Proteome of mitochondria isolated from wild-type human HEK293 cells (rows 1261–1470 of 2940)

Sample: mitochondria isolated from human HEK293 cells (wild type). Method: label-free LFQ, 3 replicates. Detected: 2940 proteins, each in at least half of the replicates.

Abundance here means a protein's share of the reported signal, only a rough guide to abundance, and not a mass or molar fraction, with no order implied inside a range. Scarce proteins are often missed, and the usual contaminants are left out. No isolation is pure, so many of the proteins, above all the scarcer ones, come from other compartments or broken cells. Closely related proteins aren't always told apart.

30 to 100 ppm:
• ACAA1 3-ketoacyl-CoA thiolase, peroxisomal: annotated in: peroxisome
• ACAD10 Acyl-CoA dehydrogenase family member 10
• ACSS3 Acyl-CoA synthetase short-chain family member 3, mitochondrial: annotated in: mitochondrion
• ACTR1A Alpha-centractin: annotated in: cytoplasm and cytoskeleton
• ACTR2 Actin-related protein 2: annotated in: cytoplasm and cytoskeleton
• ADAM10 Disintegrin and metalloproteinase domain-containing protein 10: annotated in: cell membrane and Golgi
• ADPRS ADP-ribosylhydrolase ARH3: annotated in: nucleus and cytoplasm
• ADSS2 Adenylosuccinate synthetase isozyme 2: annotated in: cytoplasm and mitochondrion
• AFDN Afadin: annotated in: cell junction and adherens junction
• AIMP1 Aminoacyl tRNA synthase complex-interacting multifunctional protein 1: annotated in: nucleus and cytoplasm
• ALAS1 5-aminolevulinate synthase, non-specific, mitochondrial: annotated in: mitochondrion
• ALKBH1 Nucleic acid dioxygenase ALKBH1: annotated in: nucleus and mitochondrion
• ANP32A Acidic leucine-rich nuclear phosphoprotein 32 family member A: annotated in: nucleus and cytoplasm
• ANXA11 Annexin A11: annotated in: cytoplasm and melanosome
• ANXA6 Annexin A6: annotated in: cytoplasm and melanosome
• AP1M1 AP-1 complex subunit mu-1: annotated in: Golgi and cytoplasmic vesicle
• APMAP Adipocyte plasma membrane-associated protein: annotated in: membrane
• ARF6 ADP-ribosylation factor 6: annotated in: cytoplasm and cytosol
• ATP13A1 Endoplasmic reticulum transmembrane helix translocase: annotated in: endoplasmic reticulum
• CALD1 Caldesmon: annotated in: cytoplasm and cytoskeleton
• CAND1 Cullin-associated NEDD8-dissociated protein 1: annotated in: cytoplasm and nucleus
• CAPZA2 F-actin-capping protein subunit alpha-2
• CD59 CD59 glycoprotein: annotated in: cell membrane and secreted
• CDK5RAP3 CDK5 regulatory subunit-associated protein 3: annotated in: endoplasmic reticulum and cytoplasm
• CENPF Centromere protein F: annotated in: cytoplasm and perinuclear region
• CHORDC1 Cysteine and histidine-rich domain-containing protein 1
• CLIC1 Chloride intracellular channel protein 1: annotated in: nucleus and cytoplasm
• CLIC4 Chloride intracellular channel protein 4: annotated in: cytoplasm and cytoskeleton
• CLPTM1 Putative lipid scramblase CLPTM1: annotated in: membrane
• CLTA Clathrin light chain A: annotated in: cytoplasmic vesicle membrane and membrane
• CNBP CCHC-type zinc finger nucleic acid binding protein: annotated in: nucleus and cytoplasm
• CNN3 Calponin-3
• COA5 Cytochrome c oxidase assembly factor 5
• COASY Bifunctional coenzyme A synthase: annotated in: cytoplasm and mitochondrion
• CROCC Rootletin: annotated in: cytoplasm and cytoskeleton
• CSNK2A1/CSNK2A3 Casein kinase II subunit alpha: annotated in: nucleus
• CSNK2B Casein kinase II subunit beta: annotated in: nucleus
• CTSA Lysosomal protective protein: annotated in: lysosome
• CXADR Coxsackievirus and adenovirus receptor: annotated in: cell membrane and basolateral cell membrane
• CYB5A Cytochrome b5: annotated in: endoplasmic reticulum and microsome membrane
• CYP51A1 Lanosterol 14-alpha demethylase: annotated in: endoplasmic reticulum and microsome membrane
• DBI Acyl-CoA-binding protein: annotated in: endoplasmic reticulum and Golgi
• DDAH1 N(G),N(G)-dimethylarginine dimethylaminohydrolase 1
• DDRGK1 DDRGK domain-containing protein 1: annotated in: endoplasmic reticulum
• DDT/DDTL D-dopachrome decarboxylase: annotated in: cytoplasm
• DEPDC1 DEP domain-containing protein 1A: annotated in: nucleus
• DMAC2 Distal membrane-arm assembly complex protein 2: annotated in: mitochondrion
• DMAC2L ATP synthase subunit s, mitochondrial: annotated in: mitochondrion
• DNAJA1 DnaJ homolog subfamily A member 1: annotated in: membrane and cytoplasm
• DNAJA2 DnaJ homolog subfamily A member 2: annotated in: membrane
• DNAJC5 DnaJ homolog subfamily C member 5: annotated in: cytoplasm and cytosol
• DNAJC9 DnaJ homolog subfamily C member 9: annotated in: nucleus and cytoplasm
• DNM1L Dynamin-1-like protein: annotated in: cytoplasm and cytosol
• DYNC1I2 Cytoplasmic dynein 1 intermediate chain 2: annotated in: cytoplasm and cytoskeleton
• DYNC1LI1 Cytoplasmic dynein 1 light intermediate chain 1: annotated in: cytoplasm and chromosome
• DYNLL1 Dynein light chain 1, cytoplasmic: annotated in: cytoplasm and cytoskeleton
• DYNLRB1/DYNLRB2 Dynein light chain roadblock-type 1: annotated in: cytoplasm and cytoskeleton
• EFTUD2 116 kDa U5 small nuclear ribonucleoprotein component: annotated in: nucleus
• EHD1 EH domain-containing protein 1: annotated in: recycling endosome membrane and early endosome membrane
• EIF1 Eukaryotic translation initiation factor 1: annotated in: cytoplasm
• EIF1AX/EIF1AY Eukaryotic translation initiation factor 1A, X-chromosomal: annotated in: cytoplasm
• EIF2S3/EIF2S3B Eukaryotic translation initiation factor 2 subunit 3: annotated in: cytoplasm and cytosol
• EIF3A Eukaryotic translation initiation factor 3 subunit A: annotated in: cytoplasm
• ELMOD2 ELMO domain-containing protein 2
• EMC2 ER membrane protein complex subunit 2: annotated in: endoplasmic reticulum
• EMC7 Endoplasmic reticulum membrane protein complex subunit 7: annotated in: endoplasmic reticulum
• EML4 Echinoderm microtubule-associated protein-like 4: annotated in: cytoplasm and cytoskeleton
• ENAH Protein enabled homolog: annotated in: cytoplasm and cytoskeleton
• EPCAM Epithelial cell adhesion molecule: annotated in: lateral cell membrane and cell junction
• EPPK1 Epiplakin: annotated in: cytoplasm and cytoskeleton
• ESYT2 Extended synaptotagmin-2: annotated in: cell membrane and endoplasmic reticulum
• FAM3C Protein FAM3C: annotated in: secreted and cytoplasmic vesicle
• FASTKD1 FAST kinase domain-containing protein 1, mitochondrial: annotated in: mitochondrion
• FBL rRNA 2'-O-methyltransferase fibrillarin: annotated in: nucleus and nucleolus
• FDPS Farnesyl pyrophosphate synthase: annotated in: cytoplasm
• FKBP1A Peptidyl-prolyl cis-trans isomerase FKBP1A: annotated in: cytoplasm and cytosol
• FSCN1 Fascin: annotated in: cytoplasm and cytosol
• FUBP1 Far upstream element-binding protein 1: annotated in: nucleus
• FUCA2 Plasma alpha-L-fucosidase: annotated in: secreted
• GALNT2 Polypeptide N-acetylgalactosaminyltransferase 2: annotated in: Golgi and secreted
• GLOD4 Glyoxalase domain-containing protein 4: annotated in: mitochondrion
• GM2A Ganglioside GM2 activator: annotated in: lysosome
• GNAI3 Guanine nucleotide-binding protein G(i) subunit alpha-3: annotated in: cytoplasm and cell membrane
• GNG12 Guanine nucleotide-binding protein G(I)/G(S)/G(O) subunit gamma-12: annotated in: cell membrane
• GOLM1 Golgi membrane protein 1: annotated in: Golgi
• GPAM Glycerol-3-phosphate acyltransferase 1, mitochondrial: annotated in: mitochondrion
• GSTO1 Glutathione S-transferase omega-1: annotated in: cytoplasm and cytosol
• GTPBP6 Putative GTP-binding protein 6
• GUSB Beta-glucuronidase: annotated in: lysosome
• HARS1 Histidine--tRNA ligase, cytoplasmic: annotated in: cytoplasm
• HINT3 Adenosine 5'-monophosphoramidase HINT3: annotated in: cytoplasm and nucleus
• HSDL1 Inactive hydroxysteroid dehydrogenase-like protein 1: annotated in: mitochondrion
• HTATIP2 Protein HTATIP2: annotated in: cytoplasm
• IDE Insulin-degrading enzyme: annotated in: cytoplasm and cytosol
• IPO4 Importin-4: annotated in: cytoplasm and nucleus
• ISCA2 Iron-sulfur cluster assembly 2 homolog, mitochondrial: annotated in: mitochondrion
• ISYNA1 Inositol-3-phosphate synthase 1: annotated in: cytoplasm
• JPT2 Jupiter microtubule associated homolog 2: annotated in: cytoplasm and nucleus
• KIF14 Kinesin-like protein KIF14: annotated in: nucleus and cytoplasm
• LARP1 La-related protein 1: annotated in: cytoplasm and cytoplasmic granule
• LARS1 Leucine--tRNA ligase, cytoplasmic: annotated in: cytoplasm
• LCP1 Plastin-2: annotated in: cytoplasm and cytoskeleton
• LETMD1 LETM1 domain-containing protein 1: annotated in: mitochondrion and nucleus
• LGALS3 Galectin-3: annotated in: cytoplasm and nucleus
• LLGL1 Lethal(2) giant larvae protein homolog 1: annotated in: early endosome membrane and Golgi
• LYPLAL1 Lysophospholipase-like protein 1: annotated in: cytoplasm and cytosol
• LYRM2 LYR motif-containing protein 2: annotated in: mitochondrion
• MANBA Beta-mannosidase: annotated in: lysosome
• MCM3 DNA replication licensing factor MCM3: annotated in: nucleus and chromosome
• MESD LRP chaperone MESD: annotated in: endoplasmic reticulum
• MIGA1 Mitoguardin 1: annotated in: mitochondrion
• MLYCD Malonyl-CoA decarboxylase, mitochondrial: annotated in: cytoplasm and mitochondrion
• MPP7 MAGUK p55 subfamily member 7: annotated in: membrane and lateral cell membrane
• MRE11 Double-strand break repair protein MRE11: annotated in: nucleus and chromosome
• MRM1 rRNA methyltransferase 1, mitochondrial: annotated in: mitochondrion
• MTERF3 Transcription termination factor 3, mitochondrial: annotated in: mitochondrion
• MTRF1L Peptide chain release factor 1-like, mitochondrial: annotated in: mitochondrion
• MYL1/MYL3 Myosin light chain 1/3, skeletal muscle isoform
• MYO6 Unconventional myosin-VI: annotated in: Golgi and nucleus
• NCSTN Nicastrin: annotated in: membrane and cytoplasmic vesicle membrane
• NEU1 Sialidase-1: annotated in: lysosome and cell membrane
• NIT2 Omega-amidase NIT2: annotated in: cytoplasm
• NME3 Nucleoside diphosphate kinase 3: annotated in: mitochondrion and cytoplasm
• NPTN Neuroplastin: annotated in: cell membrane and postsynaptic density
• NSDHL Sterol-4-alpha-carboxylate 3-dehydrogenase, decarboxylating: annotated in: endoplasmic reticulum and lipid droplet
• NUDT8 Mitochondrial coenzyme A diphosphatase NUDT8: annotated in: mitochondrion
• NUP98 Nuclear pore complex protein Nup98-Nup96: annotated in: nucleus and nuclear pore complex
• OPA3 Optic atrophy 3 protein: annotated in: mitochondrion
• OSGEPL1 tRNA N6-adenosine threonylcarbamoyltransferase, mitochondrial: annotated in: mitochondrion
• PABPC4 Polyadenylate-binding protein 4: annotated in: cytoplasm
• PACSIN2 Protein kinase C and casein kinase substrate in neurons protein 2: annotated in: cytoplasm and cytoskeleton
• PALS2 Protein PALS2: annotated in: membrane
• PDSS1 All trans-polyprenyl-diphosphate synthase PDSS1: annotated in: mitochondrion
• PI4K2A Phosphatidylinositol 4-kinase type 2-alpha: annotated in: Golgi and membrane raft
• PIN4 Peptidyl-prolyl cis-trans isomerase NIMA-interacting 4: annotated in: nucleus and nucleolus
• PKN2 Serine/threonine-protein kinase N2: annotated in: cytoplasm and nucleus
• PLEC Plectin: annotated in: cytoplasm and cytoskeleton
• PPP1R12A Protein phosphatase 1 regulatory subunit 12A: annotated in: cytoplasm and cytoskeleton
• PRKAR2A cAMP-dependent protein kinase type II-alpha regulatory subunit: annotated in: cytoplasm and cell membrane
• PRPF19 Pre-mRNA-processing factor 19: annotated in: nucleus and nucleoplasm
• PRPS1 Ribose-phosphate pyrophosphokinase 1
• PTGFRN Prostaglandin F2 receptor negative regulator: annotated in: endoplasmic reticulum and Golgi
• PTGR3 Prostaglandin reductase 3: annotated in: peroxisome
• PTPMT1 Phosphatidylglycerophosphatase and protein-tyrosine phosphatase 1: annotated in: mitochondrion
• PTPN13 Tyrosine-protein phosphatase non-receptor type 13: annotated in: cytoplasm and cytoskeleton
• PTPRF Receptor-type tyrosine-protein phosphatase F: annotated in: membrane
• PUSL1 tRNA pseudouridine synthase-like 1
• QARS1 Glutamine--tRNA ligase: annotated in: cytoplasm and cytosol
• QTRT2 Queuine tRNA-ribosyltransferase accessory subunit 2: annotated in: cytoplasm and mitochondrion
• RAB18 Ras-related protein Rab-18: annotated in: endoplasmic reticulum and Golgi
• RAB35 Ras-related protein Rab-35: annotated in: cell membrane and membrane
• RAB6A/RAB6B Ras-related protein Rab-6A: annotated in: Golgi and cytoplasmic vesicle
• RAB9A Ras-related protein Rab-9A: annotated in: cell membrane and endoplasmic reticulum
• RDH11 Retinol dehydrogenase 11: annotated in: endoplasmic reticulum
• REXO2 Oligoribonuclease, mitochondrial: annotated in: mitochondrion and cytoplasm
• RMND1 Required for meiotic nuclear division protein 1 homolog: annotated in: mitochondrion
• RPL14 Large ribosomal subunit protein eL14: annotated in: cytoplasm
• RPL27 Large ribosomal subunit protein eL27: annotated in: cytoplasm and cytosol
• RPL28 Large ribosomal subunit protein eL28: annotated in: cytoplasm
• RPL35 Large ribosomal subunit protein uL29: annotated in: cytoplasm
• RPL35A Large ribosomal subunit protein eL33: annotated in: cytoplasm
• RPS16 Small ribosomal subunit protein uS9: annotated in: cytoplasm and nucleus
• RPS6 Small ribosomal subunit protein eS6: annotated in: cytoplasm and nucleus
• RTCB RNA-splicing ligase RtcB homolog: annotated in: nucleus and cytoplasm
• SCAMP2 Secretory carrier-associated membrane protein 2: annotated in: Golgi and recycling endosome membrane
• SEC22B Vesicle-trafficking protein SEC22b: annotated in: endoplasmic reticulum and Golgi
• SEC61A1 Protein transport protein Sec61 subunit alpha isoform 1: annotated in: endoplasmic reticulum
• SEPTIN9 Septin-9: annotated in: cytoplasm and cytoskeleton
• SET/SETSIP Protein SET: annotated in: cytoplasm and cytosol
• SF3B1 Splicing factor 3B subunit 1: annotated in: nucleus
• SF3B2 Splicing factor 3B subunit 2: annotated in: nucleus
• SIRT5 NAD-dependent protein deacylase sirtuin-5, mitochondrial: annotated in: mitochondrion and cytoplasm
• SLC25A32 Solute carrier family 25 member 32: annotated in: mitochondrion
• SLC27A3 Long-chain fatty acid transport protein 3: annotated in: mitochondrion
• SLC39A14 Metal cation symporter ZIP14: annotated in: cell membrane and apical cell membrane
• SMARCA5 SWI/SNF-related matrix-associated actin-dependent regulator of chromatin subfamily A member 5: annotated in: nucleus and chromosome
• SMIM20 Small integral membrane protein 20: annotated in: mitochondrion and secreted
• SMIM26 Small integral membrane protein 26: annotated in: mitochondrion
• SMIM8 Small integral membrane protein 8: annotated in: membrane
• SNTB2 Beta-2-syntrophin: annotated in: membrane and cytoplasmic vesicle
• SPCS2 Signal peptidase complex subunit 2: annotated in: endoplasmic reticulum
• SPNS1 Protein spinster homolog 1: annotated in: lysosome and mitochondrion
• SPR Sepiapterin reductase: annotated in: cytoplasm
• SPTBN2 Spectrin beta chain, non-erythrocytic 2: annotated in: cytoplasm and cytoskeleton
• SRSF3 Serine/arginine-rich splicing factor 3: annotated in: nucleus and cytoplasm
• SSR1 Translocon-associated protein subunit alpha: annotated in: endoplasmic reticulum
• STXBP3 Syntaxin-binding protein 3: annotated in: cytoplasm and cytosol
• SUOX Sulfite oxidase, mitochondrial: annotated in: mitochondrion
• TM9SF2 Transmembrane 9 superfamily member 2: annotated in: endosome membrane and Golgi
• TMED10 Transmembrane emp24 domain-containing protein 10: annotated in: endoplasmic reticulum and Golgi
• TMED2 Transmembrane emp24 domain-containing protein 2: annotated in: cytoplasmic vesicle membrane and cytoplasmic vesicle
• TMEM177 Transmembrane protein 177: annotated in: mitochondrion
• TMTC3 Protein O-mannosyl-transferase TMTC3: annotated in: membrane and endoplasmic reticulum
• TOR1AIP2 Torsin-1A-interacting protein 2: annotated in: endoplasmic reticulum and nucleus
• TPD52L2 Tumor protein D54
• TPP1 Tripeptidyl-peptidase 1: annotated in: lysosome and melanosome
• TPT1 Translationally-controlled tumor protein: annotated in: cytoplasm
• TRMT5 tRNA (guanine(37)-N(1))-methyltransferase: annotated in: mitochondrion and nucleus
• TRMT61B tRNA (adenine(58)-N(1))-methyltransferase, mitochondrial: annotated in: mitochondrion
• U2AF1/U2AF1L4 Splicing factor U2AF 35 kDa subunit: annotated in: nucleus
• U2AF2 Splicing factor U2AF 65 kDa subunit: annotated in: nucleus
• UBAP2L Ubiquitin-associated protein 2-like: annotated in: nucleus and chromosome
• UBE2I SUMO-conjugating enzyme UBC9: annotated in: nucleus and cytoplasm
• UGGT1 UDP-glucose:glycoprotein glucosyltransferase 1: annotated in: endoplasmic reticulum
• UHRF1 E3 ubiquitin-protein ligase UHRF1: annotated in: nucleus
• UNG Uracil-DNA glycosylase: annotated in: mitochondrion and nucleus
• UQCC3 Ubiquinol-cytochrome-c reductase complex assembly factor 3: annotated in: mitochondrion
• USP30 Ubiquitin carboxyl-terminal hydrolase 30: annotated in: mitochondrion
• YES1 Tyrosine-protein kinase Yes: annotated in: cell membrane and cytoplasm
• YWHAG 14-3-3 protein gamma: annotated in: cytoplasm and cytosol